Proteome of human hepatocytes grouped by alpha-1 antitrypsin aggregate morphology in alpha-1 antitrypsin deficiency liver (1 to 461 of 5996)

Liver resection tissue from people with Pi*ZZ alpha-1 antitrypsin deficiency was fixed, embedded in paraffin, stained for alpha-1 antitrypsin and imaged. A neural network sorted hepatocytes by the shape of their intracellular alpha-1 antitrypsin, which ranged from none to globular or amorphous aggregates. Cells with similar image features were laser-microdissected in groups of about 50 for label-free mass spectrometry, and all morphology groups are combined here.

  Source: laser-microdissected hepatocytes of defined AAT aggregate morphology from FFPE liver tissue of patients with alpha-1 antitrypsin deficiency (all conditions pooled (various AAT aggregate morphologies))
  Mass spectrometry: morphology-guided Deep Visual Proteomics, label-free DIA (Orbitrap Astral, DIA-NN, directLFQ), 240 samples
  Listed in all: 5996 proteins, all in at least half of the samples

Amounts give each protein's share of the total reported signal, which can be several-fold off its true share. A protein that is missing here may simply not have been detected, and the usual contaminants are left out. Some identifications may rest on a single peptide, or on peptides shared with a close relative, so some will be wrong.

CPS1 (Carbamoyl-phosphate synthase [ammonia], mitochondrial): 5.4%; KRT8 (Keratin, type II cytoskeletal 8): 2%; KRT18 (Keratin, type I cytoskeletal 18): 1.8%; AGXT (Alanine--glyoxylate aminotransferase): 1.3%; ACTB/ACTG1 (Actin, cytoplasmic 1): 1.3%; SERPINA1 (Alpha-1-antitrypsin): 0.97%; HMGCS2 (Hydroxymethylglutaryl-CoA synthase, mitochondrial): 0.93%; ALDOB (Fructose-bisphosphate aldolase B): 0.85%; P4HB (Protein disulfide-isomerase): 0.79%; ALDH2 (Aldehyde dehydrogenase, mitochondrial): 0.76%; ASS1 (Argininosuccinate synthase): 0.72%; FABP1 (Fatty acid-binding protein, liver): 0.71%; CES1 (Liver carboxylesterase 1): 0.71%; ATP5F1A (ATP synthase F(1) complex subunit alpha, mitochondrial): 0.64%; PCK2 (Phosphoenolpyruvate carboxykinase [GTP], mitochondrial): 0.63%; EHHADH (Peroxisomal bifunctional enzyme): 0.61%; ADH1B (All-trans-retinol dehydrogenase [NAD(+)] ADH1B): 0.61%; HSPA5 (Endoplasmic reticulum chaperone BiP): 0.6%.
HSP90B1 (Endoplasmin): 0.6%; GLUD1 (Glutamate dehydrogenase 1, mitochondrial): 0.58%; HSD17B4 (Peroxisomal multifunctional enzyme type 2): 0.54%; ATP5F1B (ATP synthase F(1) complex subunit beta, mitochondrial): 0.51%; ALDH1A1 (Aldehyde dehydrogenase 1A1): 0.49%; ALDH4A1 (Delta-1-pyrroline-5-carboxylate dehydrogenase, mitochondrial): 0.49%; EPHX1 (Epoxide hydrolase 1): 0.49%; H4C1 (Histone H4): 0.49%; TUBB (Tubulin beta chain): 0.44%; FTL (Ferritin light chain): 0.43%; HSPD1 (60 kDa heat shock protein, mitochondrial): 0.43%; UGP2 (UTP--glucose-1-phosphate uridylyltransferase): 0.41%; ARG1 (Arginase-1): 0.4%; PRDX6 (Peroxiredoxin-6): 0.4%; SULT2A1 (Sulfotransferase 2A1): 0.39%; FASN (Fatty acid synthase): 0.39%; ENO1 (Alpha-enolase): 0.39%; MTHFD1 (C-1-tetrahydrofolate synthase, cytoplasmic): 0.37%.
PDIA3 (Protein disulfide-isomerase A3): 0.37%; ALDH6A1 (Methylmalonate-semialdehyde/malonate-semialdehyde dehydrogenase [acylating], mitochondrial): 0.37%; PC (Pyruvate carboxylase, mitochondrial): 0.36%; HSP90AA1 (Heat shock protein HSP 90-alpha): 0.36%; GAPDH (Glyceraldehyde-3-phosphate dehydrogenase): 0.36%; DCXR (L-xylulose reductase): 0.35%; IDH2 (Isocitrate dehydrogenase [NADP], mitochondrial): 0.35%; ABAT (4-aminobutyrate aminotransferase, mitochondrial): 0.35%; CAT (Catalase): 0.35%; OTC (Ornithine transcarbamylase, mitochondrial): 0.34%; ADH4 (All-trans-retinol dehydrogenase [NAD(+)] ADH4): 0.34%; HSPA9 (Stress-70 protein, mitochondrial): 0.34%; PYGL (Glycogen phosphorylase, liver form): 0.33%; ACAA2 (3-ketoacyl-CoA thiolase, mitochondrial): 0.33%; ACSM2B (Acyl-coenzyme A synthetase ACSM2B, mitochondrial): 0.31%; ALB (Albumin): 0.31%; TGM2 (Protein-glutamine gamma-glutamyltransferase 2): 0.3%; MDH2 (Malate dehydrogenase, mitochondrial): 0.3%.
ANXA6 (Annexin A6): 0.29%; HADHA (Trifunctional enzyme subunit alpha, mitochondrial): 0.29%; ACAT1 (Acetyl-CoA acetyltransferase, mitochondrial): 0.28%; IDH1 (Isocitrate dehydrogenase [NADP] cytoplasmic): 0.28%; MYH9 (Myosin-9): 0.27%; TST (Thiosulfate sulfurtransferase): 0.27%; ACSL1 (Long-chain-fatty-acid--CoA ligase 1): 0.27%; DECR1 (2,4-dienoyl-CoA reductase [(3E)-enoyl-CoA-producing], mitochondrial): 0.27%; SPTAN1 (Spectrin alpha chain, non-erythrocytic 1): 0.26%; BHMT (Betaine--homocysteine S-methyltransferase 1): 0.26%; SELENBP1 (Methanethiol oxidase): 0.26%; PDIA4 (Protein disulfide-isomerase A4): 0.25%; GANAB (Neutral alpha-glucosidase AB): 0.24%; MTTP (Microsomal triglyceride transfer protein large subunit): 0.23%; HPD (4-hydroxyphenylpyruvate dioxygenase): 0.23%; CNDP2 (Cytosolic non-specific dipeptidase): 0.23%; SPTBN1 (Spectrin beta chain, non-erythrocytic 1): 0.23%; ACTN4 (Alpha-actinin-4): 0.23%.
HSPA8 (Heat shock cognate 71 kDa protein): 0.23%; VIM (Vimentin): 0.22%; HADHB (Trifunctional enzyme subunit beta, mitochondrial): 0.22%; SHMT2 (Serine hydroxymethyltransferase, mitochondrial): 0.22%; AOX1 (Aldehyde oxidase): 0.22%; GATM (Glycine amidinotransferase, mitochondrial): 0.21%; GOT1 (Aspartate aminotransferase, cytoplasmic): 0.21%; CBR1 (Carbonyl reductase [NADPH] 1): 0.21%; LDHA (L-lactate dehydrogenase A chain): 0.21%; HAO1 (2-Hydroxyacid oxidase 1): 0.21%; PRDX3 (Thioredoxin-dependent peroxide reductase, mitochondrial): 0.21%; ECHS1 (Enoyl-CoA hydratase, mitochondrial): 0.2%; ASL (Argininosuccinate lyase): 0.2%; PLEC (Plectin): 0.2%; PDIA6 (Protein disulfide-isomerase A6): 0.2%; MSN (Moesin): 0.2%; AGL (Glycogen debranching enzyme): 0.2%; TUBA1A (Tubulin alpha-1A chain): 0.2%.
ACO2 (Aconitate hydratase, mitochondrial): 0.2%; ACY1 (Aminoacylase-1): 0.2%; ACADM (Medium-chain specific acyl-CoA dehydrogenase, mitochondrial): 0.19%; CES2 (Cocaine esterase): 0.19%; DDT (D-dopachrome decarboxylase): 0.19%; SUCLG2 (Succinate--CoA ligase [GDP-forming] subunit beta, mitochondrial): 0.19%; MAT1A (S-adenosylmethionine synthase isoform type-1): 0.19%; COL6A3 (Collagen alpha-3(VI) chain): 0.19%; POR (NADPH--cytochrome P450 reductase): 0.19%; CYP2C9 (Cytochrome P450 2C9): 0.19%; HGD (Homogentisate 1,2-dioxygenase): 0.18%; CALR (Calreticulin): 0.18%; SOD2 (Superoxide dismutase [Mn], mitochondrial): 0.18%; HADH (Hydroxyacyl-coenzyme A dehydrogenase, mitochondrial): 0.18%; PEBP1 (Phosphatidylethanolamine-binding protein 1): 0.18%; NNT (NAD(P) transhydrogenase, mitochondrial): 0.18%; FLNB (Filamin-B): 0.18%; RRBP1 (Ribosome-binding protein 1): 0.18%.
PPIB (Peptidyl-prolyl cis-trans isomerase B): 0.18%; CRYZ (Quinone oxidoreductase): 0.17%; HSP90AB1 (Heat shock protein HSP 90-beta): 0.17%; TUFM (Elongation factor Tu, mitochondrial): 0.17%; CYP2A6 (Cytochrome P450 2A6): 0.17%; PPIA (Peptidyl-prolyl cis-trans isomerase A): 0.17%; SLC25A5 (ADP/ATP translocase 2): 0.17%; UGT1A4 (UDP-glucuronosyltransferase 1A4): 0.16%; ALDH7A1 (Alpha-aminoadipic semialdehyde dehydrogenase): 0.16%; SLC25A13 (Electrogenic aspartate/glutamate antiporter SLC25A13, mitochondrial): 0.16%; GSTA1 (Glutathione S-transferase A1): 0.16%; TPI1 (Triosephosphate isomerase): 0.16%; SCP2 (Sterol carrier protein 2): 0.16%; CANX (Calnexin): 0.16%; PGM1 (Phosphoglucomutase-1): 0.16%; AIFM1 (Apoptosis-inducing factor 1, mitochondrial): 0.16%; APMAP (Adipocyte plasma membrane-associated protein): 0.16%; ACAA1 (3-ketoacyl-CoA thiolase, peroxisomal): 0.15%.
PHB1 (Prohibitin 1): 0.15%; TUBA4A (Tubulin alpha-4A chain): 0.15%; ACADVL (Very long-chain specific acyl-CoA dehydrogenase, mitochondrial): 0.15%; ANXA5 (Annexin A5): 0.15%; HSPE1 (10 kDa heat shock protein, mitochondrial): 0.15%; ADH1A (Alcohol dehydrogenase 1A): 0.15%; ALDH1B1 (Aldehyde dehydrogenase X, mitochondrial): 0.15%; PFN1 (Profilin-1): 0.14%; TF (Serotransferrin): 0.14%; EEF1A1 (Elongation factor 1-alpha 1): 0.14%; C3 (Complement C3): 0.14%; PRDX4 (Peroxiredoxin-4): 0.14%; CLTC (Clathrin heavy chain 1): 0.14%; GSTK1 (Glutathione S-transferase kappa 1): 0.14%; GRHPR (Glyoxylate reductase/hydroxypyruvate reductase): 0.14%; HYOU1 (Hypoxia up-regulated protein 1): 0.14%; ETFB (Electron transfer flavoprotein subunit beta): 0.14%; CTSD (Cathepsin D): 0.14%.
PHB2 (Prohibitin-2): 0.14%; GOT2 (Aspartate aminotransferase, mitochondrial): 0.13%; EEF2 (Elongation factor 2): 0.13%; MMUT (Methylmalonyl-CoA mutase, mitochondrial): 0.13%; FTCD (Formimidoyltransferase-cyclodeaminase): 0.13%; LMNA (Prelamin-A/C): 0.13%; SLC27A5 (Long-chain fatty acid transport protein 5): 0.13%; ACADSB (Short/branched chain specific acyl-CoA dehydrogenase, mitochondrial): 0.13%; PIPOX (Peroxisomal sarcosine oxidase): 0.13%; TXNDC5 (Thioredoxin domain-containing protein 5): 0.13%; HNRNPA2B1 (Heterogeneous nuclear ribonucleoproteins A2/B1): 0.13%; PGK1 (Phosphoglycerate kinase 1): 0.13%; PRDX1 (Peroxiredoxin-1): 0.13%; GSTO1 (Glutathione S-transferase omega-1): 0.13%; YWHAE (14-3-3 protein epsilon): 0.12%; ANXA2 (Annexin A2): 0.12%; GDI2 (Rab GDP dissociation inhibitor beta): 0.12%; IQGAP2 (Ras GTPase-activating-like protein IQGAP2): 0.12%.
RPL13 (Large ribosomal subunit protein eL13): 0.12%; UGT2B10 (UDP-glucuronosyltransferase 2B10): 0.12%; SLC25A3 (Solute carrier family 25 member 3): 0.12%; DMGDH (Dimethylglycine dehydrogenase, mitochondrial): 0.12%; ANXA4 (Annexin A4): 0.12%; FTH1 (Ferritin heavy chain): 0.12%; MAOB (Amine oxidase [flavin-containing] B): 0.12%; HSD17B10 (3-hydroxyacyl-CoA dehydrogenase type-2): 0.12%; UGT2B15 (UDP-glucuronosyltransferase 2B15): 0.12%; HSD17B13 (17-beta-hydroxysteroid dehydrogenase 13): 0.12%; C4A (Complement C4-A): 0.11%; BLVRB (Flavin reductase (NADPH)): 0.11%; ALDH1L1 (Cytosolic 10-formyltetrahydrofolate dehydrogenase): 0.11%; PAH (Phenylalanine-4-hydroxylase): 0.11%; COX5B (Cytochrome c oxidase subunit 5B, mitochondrial): 0.11%; ACO1 (Cytoplasmic aconitate hydratase): 0.11%; FAH (Fumarylacetoacetase): 0.11%; SDHB (Succinate dehydrogenase [ubiquinone] iron-sulfur subunit, mitochondrial): 0.11%.
UBB/UBC (Polyubiquitin-B): 0.11%; AKR1C4 (Aldo-keto reductase family 1 member C4): 0.11%; H2AC20/H2AC18 (Histone H2A type 2-C): 0.1%; SQOR (Sulfide:quinone oxidoreductase, mitochondrial): 0.1%; RPN1 (Dolichyl-diphosphooligosaccharide--protein glycosyltransferase subunit 1): 0.1%; SARDH (Sarcosine dehydrogenase, mitochondrial): 0.1%; TKFC (Triokinase/FMN cyclase): 0.1%; FH (Fumarate hydratase, mitochondrial): 0.1%; SHMT1 (Serine hydroxymethyltransferase, cytosolic): 0.1%; H6PD (GDH/6PGL endoplasmic bifunctional protein): 0.1%; SULT1A1 (Sulfotransferase 1A1): 0.1%; LAP3 (Cytosol aminopeptidase): 0.1%; SND1 (Staphylococcal nuclease domain-containing protein 1): 0.1%; AKR1A1 (Aldo-keto reductase family 1 member A1): 0.1%; UGT2B7 (UDP-glucuronosyltransferase 2B7): 0.098%; ECI1 (Enoyl-CoA delta isomerase 1, mitochondrial): 0.098%; TLN1 (Talin-1): 0.098%; DLST (Dihydrolipoyllysine-residue succinyltransferase component of 2-oxoglutarate dehydrogenase complex, mitochondrial): 0.097%.
AHNAK (Neuroblast differentiation-associated protein AHNAK): 0.097%; ACOX2 (Peroxisomal acyl-coenzyme A oxidase 2): 0.097%; ACADS (Short-chain specific acyl-CoA dehydrogenase, mitochondrial): 0.096%; NADK2 (NAD kinase 2, mitochondrial): 0.096%; ACOX1 (Peroxisomal acyl-coenzyme A oxidase 1): 0.096%; AKR1B10 (Aldo-keto reductase family 1 member B10): 0.096%; TUBB4B (Tubulin beta-4B chain): 0.096%; HP (Haptoglobin): 0.095%; GPI (Glucose-6-phosphate isomerase): 0.094%; LRPPRC (Leucine-rich PPR motif-containing protein, mitochondrial): 0.094%; AK2 (Adenylate kinase 2, mitochondrial): 0.093%; CYP27A1 (Sterol 26-hydroxylase, mitochondrial): 0.093%; SLC27A2 (Long-chain fatty acid transport protein 2): 0.091%; VCL (Vinculin): 0.091%; CYP2E1 (Cytochrome P450 2E1): 0.09%; SDHA (Succinate dehydrogenase [ubiquinone] flavoprotein subunit, mitochondrial): 0.09%; EIF4A1 (Eukaryotic initiation factor 4A-I): 0.089%; DYNC1H1 (Cytoplasmic dynein 1 heavy chain 1): 0.089%.
H1-4 (Histone H1.4): 0.089%; FN1 (Fibronectin): 0.088%; AKR7A3 (Aldo-keto reductase family 7 member A3): 0.088%; UGDH (UDP-glucose 6-dehydrogenase): 0.087%; SORD (Sorbitol dehydrogenase): 0.087%; CPT2 (Carnitine O-palmitoyltransferase 2, mitochondrial): 0.087%; NNMT (Nicotinamide N-methyltransferase): 0.087%; SPRYD4 (SPRY domain-containing protein 4): 0.086%; BDH1 (D-beta-hydroxybutyrate dehydrogenase, mitochondrial): 0.085%; RPL6 (Large ribosomal subunit protein eL6): 0.085%; ETFA (Electron transfer flavoprotein subunit alpha, mitochondrial): 0.085%; TAGLN2 (Transgelin-2): 0.084%; GBE1 (1,4-alpha-glucan-branching enzyme): 0.084%; COPA (Coatomer subunit alpha): 0.084%; PGAM1 (Phosphoglycerate mutase 1): 0.083%; EPHX2 (Bifunctional epoxide hydrolase 2): 0.083%; DSP (Desmoplakin): 0.083%; COX4I1 (Cytochrome c oxidase subunit 4 isoform 1, mitochondrial): 0.083%.
VCP (Transitional endoplasmic reticulum ATPase): 0.083%; RPS3 (Small ribosomal subunit protein uS3): 0.083%; ETFDH (Electron transfer flavoprotein-ubiquinone oxidoreductase, mitochondrial): 0.082%; NIT2 (Omega-amidase NIT2): 0.082%; RPS9 (Small ribosomal subunit protein uS4): 0.081%; ACOT2 (Acyl-coenzyme A thioesterase 2, mitochondrial): 0.08%; HKDC1 (Hexokinase HKDC1): 0.08%; DPYS (Dihydropyrimidinase): 0.08%; PKLR (Pyruvate kinase PKLR): 0.08%; GYS2 (Glycogen [starch] synthase, liver): 0.079%; PCCA (Propionyl-CoA carboxylase alpha chain, mitochondrial): 0.078%; AKR1C2 (Aldo-keto reductase family 1 member C2): 0.078%; IGHG1 (Immunoglobulin heavy constant gamma 1): 0.078%; RDH16 (Retinol dehydrogenase 16): 0.078%; HSPG2 (Basement membrane-specific heparan sulfate proteoglycan core protein): 0.077%; LONP1 (Lon protease homolog, mitochondrial): 0.077%; UGT2B4 (UDP-glucuronosyltransferase 2B4): 0.077%; CRYL1 (Lambda-crystallin homolog): 0.077%.
CYP4A11 (Cytochrome P450 4A11): 0.076%; HSPA1A/HSPA1B (Heat shock 70 kDa protein 1A): 0.076%; ADH1C (Alcohol dehydrogenase 1C): 0.075%; DDOST (Dolichyl-diphosphooligosaccharide--protein glycosyltransferase 48 kDa subunit): 0.075%; ALDH8A1 (2-aminomuconic semialdehyde dehydrogenase): 0.075%; LMAN1 (Protein ERGIC-53): 0.074%; MCCC2 (Methylcrotonoyl-CoA carboxylase beta chain, mitochondrial): 0.074%; IVD (Isovaleryl-CoA dehydrogenase, mitochondrial): 0.074%; CTH (Cystathionine gamma-lyase): 0.074%; ATP1A1 (Sodium/potassium-transporting ATPase subunit alpha-1): 0.074%; AKR1C3 (Aldo-keto reductase family 1 member C3): 0.073%; ECH1 (Delta(3,5)-Delta(2,4)-dienoyl-CoA isomerase, mitochondrial): 0.072%; HNRNPK (Heterogeneous nuclear ribonucleoprotein K): 0.071%; RPL4 (Large ribosomal subunit protein uL4): 0.071%; CYP2D6 (Cytochrome P450 2D6): 0.07%; ATP5PO (ATP synthase peripheral stalk subunit OSCP, mitochondrial): 0.07%; ATP5MF (ATP synthase F(0) complex subunit f, mitochondrial): 0.07%; ALDH5A1 (Succinate-semialdehyde dehydrogenase, mitochondrial): 0.069%.
AK3 (GTP:AMP phosphotransferase AK3, mitochondrial): 0.069%; ATP5F1C (ATP synthase F(1) complex subunit gamma, mitochondrial): 0.069%; MT-CO2 (Cytochrome c oxidase subunit 2): 0.069%; AK4 (Adenylate kinase 4, mitochondrial): 0.069%; ECHDC2 (Enoyl-CoA hydratase domain-containing protein 2, mitochondrial): 0.068%; PRDX5 (Peroxiredoxin-5, mitochondrial): 0.068%; CYP3A4 (Cytochrome P450 3A4): 0.068%; ERP29 (Endoplasmic reticulum resident protein 29): 0.068%; MDH1 (Malate dehydrogenase, cytoplasmic): 0.067%; GLDC (Glycine dehydrogenase (decarboxylating), mitochondrial): 0.067%; CS (Citrate synthase, mitochondrial): 0.067%; COL1A1 (Collagen alpha-1(I) chain): 0.067%; KRT19 (Keratin, type I cytoskeletal 19): 0.066%; APOB (Apolipoprotein B-100): 0.066%; UGT1A1 (UDP-glucuronosyltransferase 1A1): 0.066%; PSME1 (Proteasome activator complex subunit 1): 0.066%; HDLBP (Vigilin): 0.066%; FMO3 (Flavin-containing monooxygenase 3): 0.066%.
CYP4F2 (Cytochrome P450 4F2): 0.065%; PCCB (Propionyl-CoA carboxylase beta chain, mitochondrial): 0.065%; NAMPT (Nicotinamide phosphoribosyltransferase): 0.065%; HSPB1 (Heat shock protein beta-1): 0.064%; PLS3 (Plastin-3): 0.064%; BAAT (Bile acid-CoA:amino acid N-acyltransferase): 0.064%; PRKCSH (Glucosidase 2 subunit beta): 0.064%; HSPA6 (Heat shock 70 kDa protein 6): 0.062%; RPN2 (Dolichyl-diphosphooligosaccharide--protein glycosyltransferase subunit 2): 0.062%; ARF4 (ADP-ribosylation factor 4): 0.062%; RACK1 (Small ribosomal subunit protein RACK1): 0.061%; GLYAT (Glycine N-acyltransferase): 0.061%; CYB5A (Cytochrome b5): 0.061%; PRKDC (DNA-dependent protein kinase catalytic subunit): 0.061%; FLNA (Filamin-A): 0.06%; AADAC (Arylacetamide deacetylase): 0.06%; RPSA (Small ribosomal subunit protein uS2): 0.06%; VDAC1 (Non-selective voltage-gated ion channel VDAC1): 0.059%.
RPS18 (Small ribosomal subunit protein uS13): 0.059%; AHCY (Adenosylhomocysteinase): 0.059%; HSD17B6 (17-beta-hydroxysteroid dehydrogenase type 6): 0.058%; NCL (Nucleolin): 0.058%; CYB5R3 (NADH-cytochrome b5 reductase 3): 0.058%; ATP2A2 (Sarcoplasmic/endoplasmic reticulum calcium ATPase 2): 0.058%; RIDA (2-iminobutanoate/2-iminopropanoate deaminase): 0.057%; UGGT1 (UDP-glucose:glycoprotein glucosyltransferase 1): 0.057%; UBA1 (Ubiquitin-like modifier-activating enzyme 1): 0.057%; ACAD11 (Acyl-CoA dehydrogenase family member 11): 0.057%; NAPRT (Nicotinate phosphoribosyltransferase): 0.057%; MAOA (Amine oxidase [flavin-containing] A): 0.056%; EEF1G (Elongation factor 1-gamma): 0.056%; MPST (3-mercaptopyruvate sulfurtransferase): 0.056%; TYMP (Thymidine phosphorylase): 0.056%; COL1A2 (Collagen alpha-2(I) chain): 0.056%; FBP1 (Fructose-1,6-bisphosphatase 1): 0.056%; RPS6 (Small ribosomal subunit protein eS6): 0.055%.
LGALS4 (Galectin-4): 0.055%; CKAP4 (Cytoskeleton-associated protein 4): 0.055%; GSTA2 (Glutathione S-transferase A2): 0.055%; MYH14 (Myosin-14): 0.055%; H2BC12/H2BC5/H2BC4/… (Histone H2B type 1-K): 0.055%; PBLD (Phenazine biosynthesis-like domain-containing protein): 0.054%; UGT1A9 (UDP-glucuronosyltransferase 1A9): 0.054%; COPB1 (Coatomer subunit beta): 0.053%; HNRNPM (Heterogeneous nuclear ribonucleoprotein M): 0.053%; CPT1A (Carnitine O-palmitoyltransferase 1, liver isoform): 0.053%; SEC14L2 (SEC14-like protein 2): 0.053%; RNPEP (Aminopeptidase B): 0.053%; HIBCH (3-hydroxyisobutyryl-CoA hydrolase, mitochondrial): 0.052%; FGA (Fibrinogen alpha chain): 0.052%; ALDH3A2 (Aldehyde dehydrogenase family 3 member A2): 0.052%; RPS16 (Small ribosomal subunit protein uS9): 0.052%; XRCC6 (X-ray repair cross-complementing protein 6): 0.052%; HMGCL (Hydroxymethylglutaryl-CoA lyase, mitochondrial): 0.051%.
CA2 (Carbonic anhydrase 2): 0.051%; HNRNPC (Heterogeneous nuclear ribonucleoproteins C1/C2): 0.051%; HSD11B1 (11-beta-hydroxysteroid dehydrogenase 1): 0.05%; LRP1 (Prolow-density lipoprotein receptor-related protein 1): 0.05%; CP (Ceruloplasmin): 0.05%; SEC23A (Protein transport protein Sec23A): 0.05%; RARS1 (Arginine--tRNA ligase, cytoplasmic): 0.049%; HNRNPA1 (Heterogeneous nuclear ribonucleoprotein A1): 0.049%; GPAM (Glycerol-3-phosphate acyltransferase 1, mitochondrial): 0.049%; HAL (Histidine ammonia-lyase): 0.049%; ATIC (Bifunctional purine biosynthesis protein ATIC): 0.049%; APRT (Adenine phosphoribosyltransferase): 0.049%; IARS2 (Isoleucine--tRNA ligase, mitochondrial): 0.049%; CYP8B1 (7-alpha-hydroxycholest-4-en-3-one 12-alpha-hydroxylase): 0.049%; HSDL2 (Hydroxysteroid dehydrogenase-like protein 2): 0.048%; MYO1B (Unconventional myosin-Ib): 0.048%; ABHD14B (Putative protein-lysine deacylase ABHD14B): 0.048%; YWHAZ (14-3-3 protein zeta/delta): 0.047%.
CMPK1 (UMP-CMP kinase): 0.047%; ARF3/ARF1 (ADP-ribosylation factor 3): 0.047%; WDR1 (WD repeat-containing protein 1): 0.047%; NDUFS3 (NADH dehydrogenase [ubiquinone] iron-sulfur protein 3, mitochondrial): 0.047%; CRAT (Carnitine O-acetyltransferase): 0.047%; ALDH9A1 (4-trimethylaminobutyraldehyde dehydrogenase): 0.047%; RPL27A (Large ribosomal subunit protein uL15): 0.046%; PABPC1 (Polyadenylate-binding protein 1): 0.046%; XDH (Xanthine dehydrogenase/oxidase): 0.046%; NDUFS1 (NADH-ubiquinone oxidoreductase 75 kDa subunit, mitochondrial): 0.046%; MGST2 (Microsomal glutathione S-transferase 2): 0.046%; LMAN2 (Vesicular integral-membrane protein VIP36): 0.046%; SEC31A (Protein transport protein Sec31A): 0.046%; CAPN1 (Calpain-1 catalytic subunit): 0.046%; SCCPDH (Saccharopine dehydrogenase-like oxidoreductase): 0.045%; ADH6 (Alcohol dehydrogenase 6): 0.045%; RPL18 (Large ribosomal subunit protein eL18): 0.045%; SFXN1 (Sideroflexin-1): 0.045%.
GFPT1 (Glutamine--fructose-6-phosphate aminotransferase [isomerizing] 1): 0.045%; RPL7A (Large ribosomal subunit protein eL8): 0.045%; UQCRFS1 (Cytochrome b-c1 complex subunit Rieske, mitochondrial): 0.044%; TRAP1 (Heat shock protein 75 kDa, mitochondrial): 0.044%; MTARC2 (Mitochondrial amidoxime reducing component 2): 0.044%; GPT (Alanine aminotransferase 1): 0.044%; CCT8 (T-complex protein 1 subunit theta): 0.044%; PSAT1 (Phosphoserine aminotransferase): 0.044%; UROC1 (Urocanate hydratase): 0.044%; PGRMC1 (Membrane-associated progesterone receptor component 1): 0.044%; CMBL (Carboxymethylenebutenolidase homolog): 0.044%; ENTPD5 (Nucleoside diphosphate phosphatase ENTPD5): 0.044%; IGHA1 (Immunoglobulin heavy constant alpha 1): 0.044%; RBP4 (Retinol-binding protein 4): 0.043%; PGD (6-phosphogluconate dehydrogenase, decarboxylating): 0.043%; PYGB (Glycogen phosphorylase, brain form): 0.043%; NDRG2 (Protein NDRG2): 0.043%; VARS1 (Valine--tRNA ligase): 0.043%.
CCT3 (T-complex protein 1 subunit gamma): 0.043%; MTCH2 (Mitochondrial carrier homolog 2): 0.042%; A2M (Alpha-2-macroglobulin): 0.042%; RPS19 (Small ribosomal subunit protein eS19): 0.042%; RPS4X (Small ribosomal subunit protein eS4, X isoform): 0.042%; ACSM5 (Acyl-coenzyme A synthetase ACSM5, mitochondrial): 0.042%; ERP44 (Endoplasmic reticulum resident protein 44): 0.042%; PSMA7 (Proteasome subunit alpha type-7): 0.042%; FGG (Fibrinogen gamma chain): 0.042%; FMO5 (Flavin-containing monooxygenase 5): 0.041%; TMED9 (Transmembrane emp24 domain-containing protein 9): 0.041%; RPL10A (Large ribosomal subunit protein uL1): 0.041%; APOD (Apolipoprotein D): 0.041%; TXN (Thioredoxin): 0.041%; ACSS3 (Acyl-CoA synthetase short-chain family member 3, mitochondrial): 0.041%; MGST1 (Microsomal glutathione S-transferase 1): 0.041%; ORM1 (Alpha-1-acid glycoprotein 1): 0.041%; NME1 (Nucleoside diphosphate kinase A): 0.041%.
VWA8 (von Willebrand factor A domain-containing protein 8): 0.04%; MVP (Major vault protein): 0.04%; EIF4G1 (Eukaryotic translation initiation factor 4 gamma 1): 0.04%; OGDH (2-oxoglutarate dehydrogenase complex component E1): 0.04%; ACTR3 (Actin-related protein 3): 0.04%; MLEC (Malectin): 0.04%; RPS10 (Small ribosomal subunit protein eS10): 0.04%; GPD1 (Glycerol-3-phosphate dehydrogenase [NAD(+)], cytoplasmic): 0.039%; DECR2 (Peroxisomal 2,4-dienoyl-CoA reductase [(3E)-enoyl-CoA-producing]): 0.039%; UGT1A6 (UDP-glucuronosyltransferase 1A6): 0.039%; PAICS (Bifunctional phosphoribosylaminoimidazole carboxylase/phosphoribosylaminoimidazole succinocarboxamide synthetase): 0.039%; EEF1D (Elongation factor 1-delta): 0.039%; NPM1 (Nucleophosmin): 0.039%; AARS1 (Alanine--tRNA ligase, cytoplasmic): 0.039%; FAHD2A (Oxaloacetate tautomerase FAHD2A, mitochondrial): 0.039%; CCT2 (T-complex protein 1 subunit beta): 0.039%; RPS13 (Small ribosomal subunit protein uS15): 0.039%; EZR (Ezrin): 0.038%.
ATP5PB (ATP synthase peripheral stalk subunit b, mitochondrial): 0.038%; PSMD3 (26S proteasome non-ATPase regulatory subunit 3): 0.038%; BCKDHA (2-oxoisovalerate dehydrogenase subunit alpha, mitochondrial): 0.038%; PFKL (ATP-dependent 6-phosphofructokinase, liver type): 0.038%; CTNND1 (Catenin delta-1): 0.038%; ACACB (Acetyl-CoA carboxylase 2): 0.038%; PSMA5 (Proteasome subunit alpha type-5): 0.038%; RAB7A (Ras-related protein Rab-7a): 0.038%; RPL12 (Large ribosomal subunit protein uL11): 0.037%; TARS1 (Threonine--tRNA ligase 1, cytoplasmic): 0.037%; COPB2 (Coatomer subunit beta'): 0.037%; ERGIC1 (Endoplasmic reticulum-Golgi intermediate compartment protein 1): 0.037%; CCT7 (T-complex protein 1 subunit eta): 0.037%; ACTN1 (Alpha-actinin-1): 0.037%; ATP5PD (ATP synthase peripheral stalk subunit d, mitochondrial): 0.037%; CAND1 (Cullin-associated NEDD8-dissociated protein 1): 0.037%; UQCRC2 (Cytochrome b-c1 complex subunit 2, mitochondrial): 0.036%; IMMT (MICOS complex subunit MIC60): 0.036%.
TMT1B (Thiol S-methyltransferase TMT1B): 0.036%; LASP1 (LIM and SH3 domain protein 1): 0.036%; CYP1A2 (Cytochrome P450 1A2): 0.036%; PECR (Peroxisomal trans-2-enoyl-CoA reductase): 0.036%; DDB1 (DNA damage-binding protein 1): 0.036%; PGLS (6-phosphogluconolactonase): 0.036%; ABCD3 (ATP-binding cassette sub-family D member 3): 0.036%; MCCC1 (Methylcrotonoyl-CoA carboxylase subunit alpha, mitochondrial): 0.036%; ACSL4 (Long-chain-fatty-acid--CoA ligase 4): 0.036%; MOGS (Mannosyl-oligosaccharide glucosidase): 0.036%; TALDO1 (Transaldolase): 0.036%.

Keratins 8 and 18, the hepatocyte intermediate filaments, rank just below CPS1. Urea-cycle enzymes (CPS1, OTC, ASS1, ARG1) and peroxisomal enzymes (EHHADH, HSD17B4, CAT) are also prominent, as are alpha-1 antitrypsin and the ER chaperones HSPA5, HSP90B1, P4HB and PDIA3. Values are shares of total protein intensity, not absolute amounts. The replicates are repeated cell groups from tissue of only about three patients, not separate individuals.